== SPAC17H9.12c, Uncharacterized FAD-binding protein C17H9.12c, Schizosaccharomyces pombe [O13809] ==

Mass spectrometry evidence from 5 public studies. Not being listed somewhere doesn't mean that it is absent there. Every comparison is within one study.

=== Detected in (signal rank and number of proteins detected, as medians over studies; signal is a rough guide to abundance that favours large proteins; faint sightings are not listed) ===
cultured cells — rank 750 of 2400 (3 studies, 680 to 850)

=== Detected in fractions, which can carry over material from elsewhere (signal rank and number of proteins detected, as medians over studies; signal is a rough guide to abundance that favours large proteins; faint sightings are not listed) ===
cultured cells, culture medium — rank 800 of 2800 (1 study)

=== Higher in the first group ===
phosphate-free medium for 8 h vs before starvation [Schizosaccharomyces pombe whole-cell lysates]: 1.5x
phosphate-free medium for 12 h vs before starvation [Schizosaccharomyces pombe whole-cell lysates]: 1.6x
phosphate-free medium for 24 h vs before starvation [Schizosaccharomyces pombe whole-cell lysates]: 2.1x